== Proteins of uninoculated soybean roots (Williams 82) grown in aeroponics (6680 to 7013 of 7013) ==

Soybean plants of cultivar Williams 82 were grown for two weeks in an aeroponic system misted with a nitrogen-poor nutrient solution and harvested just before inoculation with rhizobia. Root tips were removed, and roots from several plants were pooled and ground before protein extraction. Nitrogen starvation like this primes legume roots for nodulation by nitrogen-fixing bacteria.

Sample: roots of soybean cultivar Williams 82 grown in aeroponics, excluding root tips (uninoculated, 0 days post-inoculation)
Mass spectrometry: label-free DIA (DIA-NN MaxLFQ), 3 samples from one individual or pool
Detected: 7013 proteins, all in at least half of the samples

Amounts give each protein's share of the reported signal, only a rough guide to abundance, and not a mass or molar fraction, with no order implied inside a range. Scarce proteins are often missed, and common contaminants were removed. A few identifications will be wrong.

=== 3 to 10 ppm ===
gene or accession,protein name
A0A0R0EE71,Uncharacterized protein
A0A0R0EHY3,Structural maintenance of chromosomes protein
A0A0R0EU45,Mediator of RNA polymerase II transcription subunit 27
A0A0R0F2F5,Uncharacterized protein
A0A0R0F6U6,Patatin
A0A0R0F8K2,Uncharacterized protein
A0A0R0FE22,40S ribosomal protein S26
A0A0R0FXZ5,MLO-like protein
A0A0R0G1S0,DNA replication licensing factor MCM6
A0A0R0G1X4,DNA ligase
A0A0R0G6V7,SURP and G-patch domain-containing protein 1-like protein
A0A0R0GEJ0,Plant heme peroxidase family profile domain-containing protein
A0A0R0GFL8,Glycosyltransferase subfamily 4-like N-terminal domain-containing protein
A0A0R0GL56,AAA+ ATPase domain-containing protein
A0A0R0GWL5,protein-serine/threonine phosphatase
A0A0R0H3C2,NEDD8-activating enzyme E1 regulatory subunit
A0A0R0HAB8,RRM domain-containing protein
A0A0R0HFJ3,Carbohydrate kinase FGGY C-terminal domain-containing protein
A0A0R0HME6,Major facilitator superfamily (MFS) profile domain-containing protein
A0A0R0HP87,SHSP domain-containing protein
A0A0R0HPQ2,Uncharacterized protein
A0A0R0HS89,Protein kinase domain-containing protein
A0A0R0HT70,Organ-specific protein S2
A0A0R0HWI3,Sieve element occlusion by forisomes 3
A0A0R0HY39,SLH domain-containing protein
A0A0R0HYU5,Uncharacterized protein
A0A0R0I008,non-specific serine/threonine protein kinase
A0A0R0I0P7,methionine--tRNA ligase
A0A0R0I487,Elongator complex protein 2
A0A0R0I7I2,Mediator complex subunit 23
A0A0R0IAY9,ABC transporter B family member 20
A0A0R0IM53,RNA polymerase Rpb4/RPC9 core domain-containing protein
A0A0R0IM82,UBC core domain-containing protein
A0A0R0INV4,Phosphoglycerate mutase-like protein 1
A0A0R0IR75,SET domain-containing protein
A0A0R0ITB8,Neprosin domain-containing protein
A0A0R0IYN5,Small-subunit processome Utp12 domain-containing protein
A0A0R0J541,Phosphoglycerate mutase family protein
A0A0R0JA61,Major facilitator superfamily (MFS) profile domain-containing protein
A0A0R0JE91,Symplekin/Pta1 N-terminal domain-containing protein
A0A0R0JG13,Nucleoside phosphorylase domain-containing protein
A0A0R0JNM2,Major facilitator superfamily (MFS) profile domain-containing protein
A0A0R0JPP8,C3H1-type domain-containing protein
A0A0R0JQ04,Uncharacterized protein
A0A0R0JQN8,ZZ-type domain-containing protein
A0A0R0JQV8,DUF659 domain-containing protein
A0A0R0K943,RING-type domain-containing protein
A0A0R0KFY8,ubiquitinyl hydrolase 1
A0A0R0L372,GrpE protein homolog
A0A0R0LAM8,"Elongation factor Ts, mitochondrial"
A0A0R4J5S7,Uncharacterized protein
A0A0R4J642,diphthine methyl ester synthase
A0A368UIE5,N-acetyltransferase domain-containing protein
ADH1,Arogenate dehydrogenase 1
ALDH3H3,Aldehyde dehydrogenase
B9A7M2,Autophagy-related protein
C0M0P8,non-specific serine/threonine protein kinase
C6SVR3,DUF2062 domain-containing protein
C6SY05,Uncharacterized protein
C6SZT8,Uncharacterized protein
C6T1L7,Bet v I/Major latex protein domain-containing protein
C6TBP9,t-SNARE coiled-coil homology domain-containing protein
C6TG75,Uncharacterized protein
CRK42,Protein kinase domain-containing protein
FAD2-2,"Omega-6 fatty acid desaturase, endoplasmic reticulum isozyme 2"
GLYMA_01G075100,Tr-type G domain-containing protein
GLYMA_03G188100,VPS37 C-terminal domain-containing protein
GLYMA_04G008500,Zinc finger CCCH domain-containing protein 19
GLYMA_04G094500,phosphatidylinositol 3-kinase
GLYMA_04G230700,Uncharacterized protein
GLYMA_05G003400,RRM domain-containing protein
GLYMA_05G041000,RNA helicase
GLYMA_05G117400,HMA domain-containing protein
GLYMA_05G164100,SH3 domain-containing protein
GLYMA_06G003300,Heparan-alpha-glucosaminide N-acetyltransferase catalytic domain-containing protein
GLYMA_07G001300,Terpene cyclase/mutase family member
GLYMA_07G009000,Metallo-beta-lactamase domain-containing protein
GLYMA_07G015500,Uncharacterized protein
GLYMA_08G338900,Uncharacterized protein
GLYMA_08G354200,Transmembrane protein
GLYMA_09G099200,Receptor-like serine/threonine-protein kinase
GLYMA_11G059600,AB hydrolase-1 domain-containing protein
GLYMA_11G103000,Anamorsin homolog
GLYMA_12G091700,Nicalin
GLYMA_12G212600,Glycosyltransferase
GLYMA_13G048500,Fe2OG dioxygenase domain-containing protein
GLYMA_13G116000,FYVE-type domain-containing protein
GLYMA_15G014800,DUF632 domain-containing protein
GLYMA_15G080100,Nudix hydrolase domain-containing protein
GLYMA_15G259800,Uncharacterized protein
GLYMA_15G272900,RRM domain-containing protein
GLYMA_16G036900,Large ribosomal subunit protein bL25 L25 domain-containing protein
GLYMA_16G143300,SCP domain-containing protein
GLYMA_16G154200,t-SNARE coiled-coil homology domain-containing protein
GLYMA_17G053800,Nucleosome assembly protein
GLYMA_17G064600,4-coumarate:coenzyme A ligase
GLYMA_17G074000,WRKY domain-containing protein
GLYMA_18G098900,AT hook motif-containing protein
GLYMA_20G022200,Uncharacterized protein
GLYMA_20G049300,Spen paralogue and orthologue SPOC C-terminal domain-containing protein
GLYMA_20G054400,Nucleotide exchange factor Fes1 domain-containing protein
GLYMA_20G170400,Uncharacterized protein
GSTF7,glutathione transferase
I1J804,RING-type domain-containing protein
I1J903,DA-related 1 protein 1
I1JQ61,TLDc domain-containing protein
I1JRB8,CBS domain-containing protein
I1JYK6,DUF7725 domain-containing protein
I1K1U8,Arf-GAP domain-containing protein
I1K5J4,"Glutamyl-tRNA(Gln) amidotransferase subunit B, chloroplastic/mitochondrial"
I1K8N3,Tudor domain-containing protein
I1KIU7,Protein CASP
I1KL80,S-acyltransferase
I1KMR6,Aldehyde dehydrogenase domain-containing protein
I1KRZ8,cyclin-dependent kinase
I1KY73,Uncharacterized protein
I1L2C9,Pre-mRNA polyadenylation factor Fip1 domain-containing protein
I1L2R6,Mitochondrial carrier protein
I1L5P6,DNA-directed RNA polymerase III subunit RPC4
I1L699,5-amino-6-(5-phosphoribosylamino)uracil reductase
I1L9M4,J domain-containing protein
I1LB75,Pre-mRNA-splicing factor 38
I1LID7,ARID domain-containing protein
I1M290,KOW domain-containing protein
I1M9B4,RING-type domain-containing protein
I1MDJ7,Homeobox domain-containing protein
I1MRL9,PUM-HD domain-containing protein
I1MU01,Ubiquitin-like domain-containing protein
I1MX06,Peptidyl-prolyl cis-trans isomerase cyclophilin-type family protein
I1N0S6,DEAD-box ATP-dependent RNA helicase 28
I1N3P8,Beta-amylase
I1NGM0,RNA helicase
K7K103,Protein FAR1-RELATED SEQUENCE
K7KAI9,C2H2-type domain-containing protein
K7KLH4,AAA+ ATPase domain-containing protein
K7KRA2,MACPF domain-containing protein
K7LVC8,Bromo domain-containing protein
K7MCM1,Protein kinase domain-containing protein
K7MY75,Uncharacterized protein
KTI3,Trypsin inhibitor A
LOC100306442,Bifunctional inhibitor/plant lipid transfer protein/seed storage helical domain-containing protein
LOC100306526,ATP synthase mitochondrial F1 complex assembly factor 1
LOC100306621,Mitochondrial import inner membrane translocase subunit
LOC100499925,NADH dehydrogenase [ubiquinone] 1 alpha subcomplex subunit 6
LOC100499962,Large ribosomal subunit protein mL54
LOC100500335,Protein transport protein Sec61 subunit beta
LOC100526958,Selenoprotein K
LOC100527271,Transcription factor Pcc1
LOC100527617,Anaphase-promoting complex subunit 4
LOC100775252,Uncharacterized protein
LOC100775576,E3 ubiquitin-protein ligase listerin
LOC100777191,Peroxidase
LOC100777534,V-SNARE coiled-coil homology domain-containing protein
LOC100777617,Mechanosensitive ion channel protein
LOC100777724,Uncharacterized protein
LOC100778453,Kanadaptin
LOC100779066,"Alpha-1,4 glucan phosphorylase"
LOC100779122,Xyloglucan endotransglucosylase/hydrolase
LOC100779413,Protein kinase domain-containing protein
LOC100780462,Actin-related protein 3
LOC100780532,UBX domain-containing protein
LOC100780669,Bromo domain-containing protein
LOC100780877,MHD1 domain-containing protein
LOC100780900,Hydroxyproline-rich glycoprotein family protein
LOC100780997,Nck-associated protein 1
LOC100781544,RNA polymerase II subunit 5-mediating protein homolog
LOC100781659,indole-3-acetaldehyde oxidase
LOC100781892,Eukaryotic translation initiation factor isoform 4E
LOC100781967,Eukaryotic translation initiation factor 3 subunit C
LOC100782106,C3H1-type domain-containing protein
LOC100782148,UDENN domain-containing protein
LOC100782323,Protein kinase domain-containing protein
LOC100782387,Pentacotripeptide-repeat region of PRORP domain-containing protein
LOC100782894,DUF726 domain-containing protein
LOC100783046,Ribosomal protein S11
LOC100783193,Geranylgeranyl transferase type-2 subunit alpha
LOC100784185,non-specific serine/threonine protein kinase
LOC100785159,Endoplasmic reticulum transmembrane protein
LOC100786558,"glucan endo-1,3-beta-D-glucosidase"
LOC100787039,PUM-HD domain-containing protein
LOC100787531,Late embryogenesis abundant protein LEA-2 subgroup domain-containing protein
LOC100788420,AAA+ ATPase domain-containing protein
LOC100788512,BAH domain-containing protein
LOC100789174,Filament-like plant protein 4
LOC100789290,Phosphoglycerate mutase family protein
LOC100789295,Band 7 domain-containing protein
LOC100789659,t-SNARE coiled-coil homology domain-containing protein
LOC100790140,Peptidase M20 dimerisation domain-containing protein
LOC100790329,Potassium transporter
LOC100791878,Cytochrome b561 and DOMON domain-containing protein
LOC100791930,Ribosomal RNA-processing protein 40
LOC100792042,3'-5' exonuclease domain-containing protein
LOC100792077,"Acyl-activating enzyme 1, peroxisomal"
LOC100792677,FACT complex subunit
LOC100792700,PWWP domain-containing protein
LOC100792972,UBA domain-containing protein
LOC100793116,RINT1-like protein MAG2
LOC100793684,peptidylprolyl isomerase
LOC100795151,Uncharacterized protein
LOC100795556,ubiquitinyl hydrolase 1
LOC100795668,Carboxypeptidase
LOC100795709,Cellulose synthase-like protein H1
LOC100796256,Protein kinase domain-containing protein
LOC100796423,Phytoene synthase
LOC100796848,RRM domain-containing protein
LOC100796860,asparagine--tRNA ligase
LOC100796912,ATP-dependent DNA helicase CHR12
LOC100797095,Protein kinase domain-containing protein
LOC100797199,SAM domain-containing protein
LOC100797717,CG-1 domain-containing protein
LOC100798022,Protein kinase domain-containing protein
LOC100798100,Methyltransferase-like protein 1
LOC100798567,Uncharacterized protein
LOC100798730,DRBM domain-containing protein
LOC100798831,Fungal lipase-like domain-containing protein
LOC100798897,Uncharacterized protein
LOC100799098,Prefoldin subunit 1
LOC100799990,FAD-binding PCMH-type domain-containing protein
LOC100800430,Carboxypeptidase
LOC100800945,C2 domain-containing protein
LOC100801377,TOG domain-containing protein
LOC100801703,EF-hand domain-containing protein
LOC100802126,Acid phosphatase
LOC100802446,RRM domain-containing protein
LOC100802569,Histidine kinase domain-containing protein
LOC100802638,ABC1 atypical kinase-like domain-containing protein
LOC100803087,Cytochrome c domain-containing protein
LOC100803368,VHS domain-containing protein
LOC100803464,LanC-like protein GCL2
LOC100803891,Protein kinase domain-containing protein
LOC100804157,K Homology domain-containing protein
LOC100805114,UDP-glucose 4-epimerase
LOC100805946,Cell division cycle protein 48 homolog
LOC100806038,GBF-interacting protein 1 N-terminal domain-containing protein
LOC100806143,DUF7798 domain-containing protein
LOC100806155,TFIIS N-terminal domain-containing protein
LOC100806799,DNA damage-binding protein 1
LOC100806800,Fe2OG dioxygenase domain-containing protein
LOC100806895,Plastid lipid-associated protein/fibrillin conserved domain-containing protein
LOC100806944,Uncharacterized protein
LOC100807224,Glycosyltransferase
LOC100807531,EF-hand domain-containing protein
LOC100808271,Uncharacterized protein
LOC100808809,TFIIS central domain-containing protein
LOC100809558,DNA topoisomerase 6 subunit B
LOC100809666,Trafficking protein particle complex subunit 8
LOC100809885,Subtilisin-like protease
LOC100810474,Glutathione hydrolase
LOC100810898,Ribosomal protein L11
LOC100811623,MPN domain-containing protein
LOC100811805,Dentin sialophosphoprotein
LOC100811980,Protein kinase domain-containing protein
LOC100812071,Mediator of RNA polymerase II transcription subunit 4
LOC100812353,Protein INVOLVED IN DE NOVO 2
LOC100812566,Iron-sulfur cluster assembly protein
LOC100812598,Protein kinase domain-containing protein
LOC100813493,Methyltransferase
LOC100814325,Thioredoxin domain-containing protein
LOC100814910,Glucose-1-phosphate adenylyltransferase
LOC100815044,Alpha-taxilin
LOC100815496,Lunapark domain-containing protein
LOC100815506,Nucleolar protein 56
LOC100816732,Uncharacterized protein
LOC100817034,Protein FAR1-RELATED SEQUENCE
LOC100817146,C3H zinc finger protein
LOC100817413,THO complex subunit 2
LOC100817587,RanBP2-type domain-containing protein
LOC100818029,RNA uridylyltransferase
LOC100818324,Exoribonuclease phosphorolytic domain-containing protein
LOC100818764,Elongator complex protein 3
LOC100819084,MI domain-containing protein
LOC100819247,Uncharacterized protein
LOC100819573,AP-4 complex subunit epsilon
LOC100820056,Peroxidase
LOC100820150,Glycosyltransferase
LOC100820596,SHSP domain-containing protein
LOC100820628,EF-hand domain-containing protein
LOC102665561,Uncharacterized protein
LOC102666789,PPM-type phosphatase domain-containing protein
LOC106797150,BED-type domain-containing protein
maf1,MFP1 attachment factor 1
MYB143,Isoflavonoid regulator
NRT2,Putative high affinity nitrate transporter
TENA_E,Probable bifunctional TENA-E protein
WBb76L15.7,WBb76L15.7 protein
ycf2-A,Protein Ycf2

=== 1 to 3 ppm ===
gene or accession,name
A0A0R0FW09,Uncharacterized protein
A0A0R0GSD5,NAB domain-containing protein
A0A0R0HJM6,RNA helicase
A0A0R0HRH4,Small acidic protein-like domain-containing protein
A0A0R0IN83,Uncharacterized protein
A0A0R0JV14,Proton pump-interactor 1
A0A0R0K519,Phospholipase/carboxylesterase/thioesterase domain-containing protein
A0A0R0K642,non-specific serine/threonine protein kinase
A0A0R0KGZ7,Pectinesterase
A0A0R0L9D9,WRKY domain-containing protein
C6TEZ3,PX domain-containing protein
GLYMA_02G042200,Acyl-activating enzyme 2
GLYMA_03G039200,Disease resistance RPP13-like protein 1
GLYMA_04G002200,tRNA(Ile)-lysidine/2-thiocytidine synthase N-terminal domain-containing protein
GLYMA_05G216000,Uncharacterized protein
GLYMA_11G100400,CID domain-containing protein
GLYMA_11G124500,chitinase
GLYMA_13G224100,Uncharacterized protein
GLYMA_14G033400,RNA helicase
I1J785,BAHD acyltransferase DCR
I1KTV3,Large ribosomal subunit protein uL15/eL18 domain-containing protein
I1KWX8,BZIP domain-containing protein
I1LUW6,Arf-GAP domain-containing protein
I1M2K6,DNA polymerase V
K7LKU3,Choline kinase N-terminal domain-containing protein
LOC100306667,Uncharacterized protein
LOC100306672,Uncharacterized protein
LOC100499958,Nascent polypeptide-associated complex subunit alpha-like UBA domain-containing protein
LOC100526917,C2H2-type domain-containing protein
LOC100775779,"alpha,alpha-trehalose-phosphate synthase (UDP-forming)"
LOC100777978,J domain-containing protein
LOC100789869,phosphoserine phosphatase
LOC100790963,Checkpoint protein
LOC100792585,Uncharacterized protein
LOC100797043,Phospholipase A(1) LCAT3
LOC100802546,Membrane insertase YidC/Oxa/ALB C-terminal domain-containing protein
LOC100802688,Ninja-family protein
LOC100804828,Anion-transporting ATPase-like domain-containing protein
LOC100805038,Protein DEFECTIVE IN EXINE FORMATION 1-like
LOC100814467,(+)-neomenthol dehydrogenase
LOC100814634,non-specific serine/threonine protein kinase
LOC100815129,GDSL esterase/lipase
LOC100817459,FRIGIDA-like protein
LOC100818693,Exocyst subunit Exo70 family protein
LOC102665775,tRNA (adenine(58)-N(1))-methyltransferase
LOC106796585,Uncharacterized protein

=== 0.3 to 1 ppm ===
symbol,protein
LOC100787836,C3H1-type domain-containing protein
LOC102660078,Uncharacterized protein